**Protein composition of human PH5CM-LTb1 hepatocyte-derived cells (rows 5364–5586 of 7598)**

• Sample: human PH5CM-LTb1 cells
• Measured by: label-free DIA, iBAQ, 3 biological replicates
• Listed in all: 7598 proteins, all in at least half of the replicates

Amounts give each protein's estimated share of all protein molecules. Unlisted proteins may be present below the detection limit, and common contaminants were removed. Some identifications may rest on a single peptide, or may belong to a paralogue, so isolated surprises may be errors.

5364. GGA1 (ADP-ribosylation factor-binding protein GGA1); 2.6 ppm
5365. FAT1 (Protocadherin Fat 1); 2.6 ppm
5366. SSNA1 (Microtubule nucleation factor SSNA1); 2.6 ppm
5367. TRMU (Mitochondrial tRNA-specific 2-thiouridylase 1); 2.6 ppm
5368. INAVA (Innate immunity activator protein); 2.6 ppm
5369. AFM (Afamin); 2.6 ppm
5370. ORC1 (Origin recognition complex subunit 1); 2.6 ppm
5371. DYSF (Dysferlin); 2.6 ppm
5372. C18orf21 (UPF0711 protein C18orf21); 2.6 ppm
5373. ZCCHC9 (Zinc finger CCHC domain-containing protein 9); 2.6 ppm
5374. COX16 (Cytochrome c oxidase assembly protein COX16 homolog, mitochondrial); 2.6 ppm
5375. SEC16B (Protein transport protein Sec16B); 2.6 ppm
5376. ABHD6 (Monoacylglycerol lipase ABHD6); 2.6 ppm
5377. CTH (Cystathionine gamma-lyase); 2.6 ppm
5378. UBR2 (E3 ubiquitin-protein ligase UBR2); 2.6 ppm
5379. PLCB4 (1-phosphatidylinositol 4,5-bisphosphate phosphodiesterase beta-4); 2.6 ppm
5380. USP22 (Ubiquitin carboxyl-terminal hydrolase 22); 2.6 ppm
5381. C6orf120 (UPF0669 protein C6orf120); 2.6 ppm
5382. EFR3A (Protein EFR3 homolog A); 2.6 ppm
5383. SAPCD2 (Suppressor APC domain-containing protein 2); 2.5 ppm
5384. ANKRD28 (Serine/threonine-protein phosphatase 6 regulatory ankyrin repeat subunit A); 2.5 ppm
5385. PARP10 (Protein mono-ADP-ribosyltransferase PARP10); 2.5 ppm
5386. SHB (SH2 domain-containing adapter protein B); 2.5 ppm
5387. TOPBP1 (DNA topoisomerase 2-binding protein 1); 2.5 ppm
5388. POLR3E (DNA-directed RNA polymerase III subunit RPC5); 2.5 ppm
5389. FAM222B (Protein FAM222B); 2.5 ppm
5390. PRXL2B (Prostamide/prostaglandin F synthase); 2.5 ppm
5391. TBC1D20 (TBC1 domain family member 20); 2.5 ppm
5392. HGFAC (Hepatocyte growth factor activator serine protease); 2.5 ppm
5393. RNF31 (E3 ubiquitin-protein ligase RNF31); 2.5 ppm
5394. ITGB1BP1 (Integrin beta-1-binding protein 1); 2.5 ppm
5395. PPP3CC (Serine/threonine-protein phosphatase 2B catalytic subunit gamma isoform); 2.5 ppm
5396. FANCD2 (Fanconi anemia group D2 protein); 2.5 ppm
5397. COL4A1 (Collagen alpha-1(IV) chain); 2.5 ppm
5398. RMND1 (Required for meiotic nuclear division protein 1 homolog); 2.5 ppm
5399. PLEKHG3 (Pleckstrin homology domain-containing family G member 3); 2.5 ppm
5400. CHIC2 (Cysteine-rich hydrophobic domain-containing protein 2); 2.5 ppm
5401. DENND4C (DENN domain-containing protein 4C); 2.5 ppm
5402. NUBPL (Iron-sulfur cluster transfer protein NUBPL); 2.5 ppm
5403. NABP2 (SOSS complex subunit B1); 2.5 ppm
5404. CDK12 (Cyclin-dependent kinase 12); 2.5 ppm
5405. INPP1 (Inositol polyphosphate 1-phosphatase); 2.5 ppm
5406. MTSS2 (Protein MTSS 2); 2.5 ppm
5407. HMGN5 (High mobility group nucleosome-binding domain-containing protein 5); 2.5 ppm
5408. RMND5A (E3 ubiquitin-protein transferase RMND5A); 2.5 ppm
5409. GKAP1 (G kinase-anchoring protein 1); 2.5 ppm
5410. FZD7 (Frizzled-7); 2.5 ppm
5411. R3HDM1 (R3H domain-containing protein 1); 2.5 ppm
5412. GNPAT (Dihydroxyacetone phosphate acyltransferase); 2.5 ppm
5413. ITGA1 (Integrin alpha-1); 2.5 ppm
5414. FARS2 (Phenylalanine--tRNA ligase, mitochondrial); 2.5 ppm
5415. SLC30A9 (Proton-coupled zinc antiporter SLC30A9, mitochondrial); 2.5 ppm
5416. ARHGAP11A (Rho GTPase-activating protein 11A); 2.5 ppm
5417. CASP4 (Caspase-4); 2.5 ppm
5418. CCNDBP1 (Cyclin-D1-binding protein 1); 2.5 ppm
5419. TRMT10A (tRNA methyltransferase 10 homolog A); 2.5 ppm
5420. OXSM (3-oxoacyl-[acyl-carrier-protein] synthase, mitochondrial); 2.5 ppm
5421. GPRC5C (G-protein coupled receptor family C group 5 member C); 2.5 ppm
5422. SIN3B (Paired amphipathic helix protein Sin3b); 2.5 ppm
5423. PNPLA4 (Patatin-like phospholipase domain-containing protein 4); 2.5 ppm
5424. POLG2 (DNA polymerase subunit gamma-2); 2.5 ppm
5425. MRPL42 (Large ribosomal subunit protein mL42); 2.5 ppm, detected in 2 of 3
5426. NRGN (Neurogranin); 2.5 ppm
5427. CALCOCO1 (Calcium-binding and coiled-coil domain-containing protein 1); 2.5 ppm
5428. NUDT15 (Nucleotide triphosphate diphosphatase NUDT15); 2.4 ppm
5429. MED14 (Mediator of RNA polymerase II transcription subunit 14); 2.4 ppm
5430. SRGAP1 (SLIT-ROBO Rho GTPase-activating protein 1); 2.4 ppm
5431. NFKBIA (NF-kappa-B inhibitor alpha); 2.4 ppm
5432. AKAP13 (A-kinase anchor protein 13); 2.4 ppm
5433. C7orf25 (UPF0415 protein C7orf25); 2.4 ppm
5434. EPB41 (Protein 4.1); 2.4 ppm
5435. GUF1 (Translation factor GUF1, mitochondrial); 2.4 ppm
5436. L1CAM (Neural cell adhesion molecule L1); 2.4 ppm
5437. ITPRID2 (Protein ITPRID2); 2.4 ppm
5438. VPS41 (Vacuolar protein sorting-associated protein 41 homolog); 2.4 ppm
5439. GRB10 (Growth factor receptor-bound protein 10); 2.4 ppm
5440. DCAF8 (DDB1- and CUL4-associated factor 8); 2.4 ppm
5441. SNIP1 (Smad nuclear-interacting protein 1); 2.4 ppm
5442. TRAF6 (TNF receptor-associated factor 6); 2.4 ppm
5443. POFUT2 (GDP-fucose protein O-fucosyltransferase 2); 2.4 ppm
5444. TAF12 (Transcription initiation factor TFIID subunit 12); 2.4 ppm
5445. CNRIP1 (CB1 cannabinoid receptor-interacting protein 1); 2.4 ppm, detected in 2 of 3
5446. ANKRD39 (Ankyrin repeat domain-containing protein 39); 2.4 ppm
5447. SIKE1 (Suppressor of IKBKE 1); 2.4 ppm
5448. HDDC3 (Guanosine-3',5'-bis(diphosphate) 3'-pyrophosphohydrolase MESH1); 2.4 ppm
5449. RSBN1 (Lysine-specific demethylase 9); 2.4 ppm
5450. DICER1 (Endoribonuclease Dicer); 2.4 ppm
5451. ATP6V0A2 (V-type proton ATPase 116 kDa subunit a 2); 2.4 ppm
5452. PHF2 (Lysine-specific demethylase PHF2); 2.4 ppm
5453. PRMT7 (Protein arginine N-methyltransferase 7); 2.4 ppm
5454. BUD13 (BUD13 homolog); 2.4 ppm
5455. TAF2 (Transcription initiation factor TFIID subunit 2); 2.4 ppm
5456. EYA3 (Protein phosphatase EYA3); 2.4 ppm
5457. ZNF511 (Zinc finger protein 511); 2.4 ppm
5458. CIAO3 (Cytosolic iron-sulfur assembly component 3); 2.4 ppm
5459. MOSPD1 (Motile sperm domain-containing protein 1); 2.4 ppm
5460. FUCA2 (Plasma alpha-L-fucosidase); 2.4 ppm
5461. USP16 (Ubiquitin carboxyl-terminal hydrolase 16); 2.4 ppm
5462. SLC49A4 (Solute carrier family 49 member 4); 2.4 ppm
5463. PUS7L (Pseudouridylate synthase PUS7L); 2.4 ppm
5464. ATG13 (Autophagy-related protein 13); 2.4 ppm
5465. EFCAB14 (EF-hand calcium-binding domain-containing protein 14); 2.4 ppm
5466. RWDD1 (RWD domain-containing protein 1); 2.4 ppm
5467. TASOR2 (Protein TASOR 2); 2.3 ppm
5468. ACSF3 (Malonate--CoA ligase ACSF3, mitochondrial); 2.3 ppm
5469. KCTD10 (BTB/POZ domain-containing adapter for CUL3-mediated RhoA degradation protein 3); 2.3 ppm
5470. ST3GAL4 (CMP-N-acetylneuraminate-beta-galactosamide-alpha-2,3-sialyltransferase 4); 2.3 ppm
5471. ATN1 (Atrophin-1); 2.3 ppm
5472. TTPAL (Alpha-tocopherol transfer protein-like); 2.3 ppm, detected in 2 of 3
5473. NABP1 (SOSS complex subunit B2); 2.3 ppm
5474. RPS6KA1 (Ribosomal protein S6 kinase alpha-1); 2.3 ppm
5475. C8orf34 (Uncharacterized protein C8orf34); 2.3 ppm
5476. HYI (Putative hydroxypyruvate isomerase); 2.3 ppm, detected in 2 of 3
5477. PPP1R3D (Protein phosphatase 1 regulatory subunit 3D); 2.3 ppm
5478. LAPTM4B (Lysosomal-associated transmembrane protein 4B); 2.3 ppm
5479. TAX1BP1 (Tax1-binding protein 1); 2.3 ppm
5480. FAM83G (Protein FAM83G); 2.3 ppm
5481. ATG12 (Ubiquitin-like protein ATG12); 2.3 ppm
5482. ZNF143 (Zinc finger protein 143); 2.3 ppm
5483. SUPT7L (STAGA complex 65 subunit gamma); 2.3 ppm
5484. PLEK2 (Pleckstrin-2); 2.3 ppm
5485. HPSE (Heparanase); 2.3 ppm
5486. PLGRKT (Plasminogen receptor (KT)); 2.3 ppm
5487. TAB2 (TGF-beta-activated kinase 1 and MAP3K7-binding protein 2); 2.3 ppm
5488. BAP1 (Ubiquitin carboxyl-terminal hydrolase BAP1); 2.3 ppm
5489. PAXIP1 (PAX-interacting protein 1); 2.3 ppm
5490. TTYH3 (Protein tweety homolog 3); 2.3 ppm
5491. CLMN (Calmin); 2.3 ppm
5492. WRN (Bifunctional 3'-5' exonuclease/ATP-dependent helicase WRN); 2.3 ppm
5493. TRMT61B (tRNA (adenine(58)-N(1))-methyltransferase, mitochondrial); 2.3 ppm
5494. SEC14L2 (SEC14-like protein 2); 2.3 ppm
5495. NCOA3 (Nuclear receptor coactivator 3); 2.3 ppm
5496. FAM8A1 (Protein FAM8A1); 2.3 ppm
5497. FBRS (Probable fibrosin-1); 2.3 ppm
5498. AVL9 (Late secretory pathway protein AVL9 homolog); 2.3 ppm
5499. BMI1 (Polycomb complex protein BMI-1); 2.3 ppm
5500. ING5 (Inhibitor of growth protein 5); 2.3 ppm
5501. HSPA1L (Heat shock 70 kDa protein 1-like); 2.3 ppm, detected in 2 of 3
5502. RBPMS2 (RNA-binding protein with multiple splicing 2); 2.3 ppm
5503. ARHGAP5 (Rho GTPase-activating protein 5); 2.3 ppm
5504. SUV39H1 (Histone-lysine N-methyltransferase SUV39H1); 2.3 ppm
5505. RBM15B (Putative RNA-binding protein 15B); 2.3 ppm
5506. SBNO2 (Protein strawberry notch homolog 2); 2.3 ppm
5507. LDAH (Lipid droplet-associated hydrolase); 2.3 ppm
5508. RELB (Transcription factor RelB); 2.3 ppm
5509. CADPS2 (Calcium-dependent secretion activator 2); 2.3 ppm
5510. PLCD3 (1-phosphatidylinositol 4,5-bisphosphate phosphodiesterase delta-3); 2.3 ppm
5511. DONSON (Protein downstream neighbor of Son); 2.3 ppm
5512. NUFIP1 (FMR1-interacting protein NUFIP1); 2.3 ppm
5513. DCAF1 (DDB1- and CUL4-associated factor 1); 2.2 ppm
5514. INPP5K (Inositol polyphosphate 5-phosphatase K); 2.2 ppm
5515. CTNNAL1 (Alpha-catulin); 2.2 ppm
5516. PHKB (Phosphorylase b kinase regulatory subunit beta); 2.2 ppm
5517. SSBP2 (Single-stranded DNA-binding protein 2); 2.2 ppm
5518. FAM169A (Soluble lamin-associated protein of 75 kDa); 2.2 ppm
5519. MGAT4B (Alpha-1,3-mannosyl-glycoprotein 4-beta-N-acetylglucosaminyltransferase B); 2.2 ppm
5520. RELL1 (RELT-like protein 1); 2.2 ppm
5521. VWA5B2 (von Willebrand factor A domain-containing protein 5B2); 2.2 ppm
5522. POLG (DNA polymerase subunit gamma-1); 2.2 ppm
5523. ZDHHC13 (Palmitoyltransferase ZDHHC13); 2.2 ppm
5524. SDHAF2 (Succinate dehydrogenase assembly factor 2, mitochondrial); 2.2 ppm
5525. SNX24 (Sorting nexin-24); 2.2 ppm
5526. CDK13 (Cyclin-dependent kinase 13); 2.2 ppm
5527. NADK (NAD kinase); 2.2 ppm
5528. PHF1 (PHD finger protein 1); 2.2 ppm
5529. DVL3 (Segment polarity protein dishevelled homolog DVL-3); 2.2 ppm, detected in 2 of 3
5530. NOL4L (Nucleolar protein 4-like); 2.2 ppm
5531. NEPRO (Nucleolus and neural progenitor protein); 2.2 ppm
5532. GTF2H1 (General transcription factor IIH subunit 1); 2.2 ppm
5533. MDN1 (Midasin); 2.2 ppm
5534. TLK1 (Serine/threonine-protein kinase tousled-like 1); 2.2 ppm
5535. BRMS1L (Breast cancer metastasis-suppressor 1-like protein); 2.2 ppm
5536. BCAP29 (B-cell receptor-associated protein 29); 2.2 ppm
5537. NT5C3B (7-methylguanosine phosphate-specific 5'-nucleotidase); 2.2 ppm
5538. DLGAP4 (Disks large-associated protein 4); 2.2 ppm
5539. APLP2 (Amyloid beta precursor like protein 2); 2.2 ppm
5540. EIF2AK4 (eIF-2-alpha kinase GCN2); 2.2 ppm
5541. LETMD1 (LETM1 domain-containing protein 1); 2.2 ppm
5542. PRPF18 (Pre-mRNA-splicing factor 18); 2.2 ppm
5543. TXNL4A (Thioredoxin-like protein 4A); 2.2 ppm
5544. MAP7D2 (MAP7 domain-containing protein 2); 2.2 ppm
5545. PAPOLG (Poly(A) polymerase gamma); 2.2 ppm
5546. CCDC97 (Coiled-coil domain-containing protein 97); 2.2 ppm
5547. RIPK4 (Receptor-interacting serine/threonine-protein kinase 4); 2.2 ppm
5548. CDC7 (Cell division cycle 7-related protein kinase); 2.2 ppm
5549. UGCG (Ceramide glucosyltransferase); 2.2 ppm
5550. OXNAD1 (Oxidoreductase NAD-binding domain-containing protein 1); 2.2 ppm
5551. COMMD1 (COMM domain-containing protein 1); 2.2 ppm
5552. PTTG1IP (Pituitary tumor-transforming gene 1 protein-interacting protein); 2.2 ppm, detected in 2 of 3
5553. RAB11FIP5 (Rab11 family-interacting protein 5); 2.2 ppm
5554. MED12 (Mediator of RNA polymerase II transcription subunit 12); 2.2 ppm
5555. ARIH2 (E3 ubiquitin-protein ligase ARIH2); 2.2 ppm
5556. ZNF687 (Zinc finger protein 687); 2.2 ppm
5557. ANKRD13A (Ankyrin repeat domain-containing protein 13A); 2.2 ppm
5558. PHKA2 (Phosphorylase b kinase regulatory subunit alpha, liver isoform); 2.2 ppm
5559. DNLZ (DNL-type zinc finger protein); 2.2 ppm
5560. SNAPC5 (snRNA-activating protein complex subunit 5); 2.2 ppm
5561. CDCA2 (Cell division cycle-associated protein 2); 2.2 ppm
5562. ALKBH3 (Alpha-ketoglutarate-dependent dioxygenase alkB homolog 3); 2.2 ppm
5563. PLXNA1 (Plexin-A1); 2.2 ppm
5564. HAUS3 (HAUS augmin-like complex subunit 3); 2.2 ppm
5565. NSD2 (Histone-lysine N-methyltransferase NSD2); 2.2 ppm
5566. ASDURF (ASNSD1 upstream open reading frame protein); 2.2 ppm, detected in 2 of 3
5567. RBMXL1 (RNA binding motif protein, X-linked-like-1); 2.2 ppm
5568. HEATR6 (HEAT repeat-containing protein 6); 2.1 ppm
5569. LRCH4 (Leucine-rich repeat and calponin homology domain-containing protein 4); 2.1 ppm
5570. FAM184A (Protein FAM184A); 2.1 ppm
5571. KAT8 (Histone acetyltransferase KAT8); 2.1 ppm
5572. RAB6C (Ras-related protein Rab-6C); 2.1 ppm
5573. RIGI (Antiviral innate immune response receptor RIG-I); 2.1 ppm
5574. AEBP2 (Zinc finger protein AEBP2); 2.1 ppm
5575. ZDHHC20 (Palmitoyltransferase ZDHHC20); 2.1 ppm
5576. EXTL2 (Exostosin-like 2); 2.1 ppm
5577. HID1 (Protein HID1); 2.1 ppm
5578. MAN1A2 (Mannosyl-oligosaccharide 1,2-alpha-mannosidase IB); 2.1 ppm
5579. EHBP1 (EH domain-binding protein 1); 2.1 ppm
5580. SYNJ2 (Synaptojanin-2); 2.1 ppm
5581. RAB3IP (Rab-3A-interacting protein); 2.1 ppm
5582. MASTL (Serine/threonine-protein kinase greatwall); 2.1 ppm
5583. NCAPH2 (Condensin-2 complex subunit H2); 2.1 ppm
5584. C2orf76 (UPF0538 protein C2orf76); 2.1 ppm
5585. BICD1 (Protein bicaudal D homolog 1); 2.1 ppm
5586. KIAA1191 (Putative monooxygenase p33MONOX); 2.1 ppm